== TAF1/BDP5-GFP interaction partners in Plasmodium falciparum blood-stage nuclear extract ==

TAF1, also called bromodomain protein 5 (PF3D7_1234100), is the parasite's homologue of the largest subunit of the general transcription factor TFIID. It was endogenously GFP-tagged in P. falciparum 3D7 and pulled down on GFP-trap beads from native nuclear extract of mixed-stage asexual blood-stage parasites. Control pull-downs used GFP-trap beads on extract without a GFP-tagged protein.

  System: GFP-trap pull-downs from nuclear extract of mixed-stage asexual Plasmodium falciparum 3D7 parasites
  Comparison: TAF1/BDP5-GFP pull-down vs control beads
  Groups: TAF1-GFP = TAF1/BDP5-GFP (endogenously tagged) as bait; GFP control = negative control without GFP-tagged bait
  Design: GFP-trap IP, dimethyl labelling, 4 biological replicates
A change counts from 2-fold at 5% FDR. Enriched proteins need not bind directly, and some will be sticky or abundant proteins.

Of 389 proteins tested, 20 were enriched.

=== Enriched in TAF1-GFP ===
  Protein HGH1 N-terminal domain-containing protein (PF3D7_1425900): 26×, 2/2 agree
  Uncharacterized protein (PF3D7_1251800): 13×, 4/4 agree
  Transcription initiation factor TFIID subunit 10, putative (PF3D7_0522200): 12×, 4/4 agree
  Bromodomain protein, putative (PF3D7_1234100): 11×, 4/4 agree
  Bromodomain protein, putative (PF3D7_0110500): 8.4×, 4/4 agree
  WD repeat-containing protein, putative (PF3D7_1138800): 6.8×, 4/4 agree
  Uncharacterized protein MAL13P1.304 (MAL13P1.304): 6.7×, 4/4 agree
  Splicing factor 3B subunit 3, putative (PF3D7_1234800): 6.7×, 4/4 agree
  Uncharacterized protein (PF3D7_0724700): 6.1×, 4/4 agree
  Uncharacterized protein (PF3D7_0824800): 6.1×, 4/4 agree
  Uncharacterized protein (PF3D7_0514900): 6.1×, 4/4 agree
  Bromodomain protein 1 (PF3D7_1033700): 4.2×, 4/4 agree
  Uncharacterized protein (PF3D7_1124300): 4×, 4/4 agree
  Bromodomain protein 2, putative (PF3D7_1212900): 3.9×, 4/4 agree
  Ras-related protein Rab-18 (PF3D7_0807300): 3.7×, 4/4 agree
  DnaJ protein, putative (PF3D7_0629200): 3.2×, 4/4 agree
  Transcription factor with AP2 domain(S) (PF3D7_0212100): 2.8×, 4/4 agree
  HSP40, subfamily A (PF3D7_1437900): 2.8×, 4/4 agree
  Asparagine-rich antigen (PF3D7_0817300): 2.7×, 4/4 agree
  60S ribosomal protein L23, putative (PF3D7_1331800): 2.5×, 4/4 agree

TAF1 co-purifies with TFIID subunit TAF10, a WD-repeat protein and a second bromodomain protein (PF3D7_0110500), which points to a TFIID-like complex. BDP1, BDP2 and PF3D7_1124300 come down more weakly. The four replicates are two label-swapped technical pairs from two independent nuclear extracts.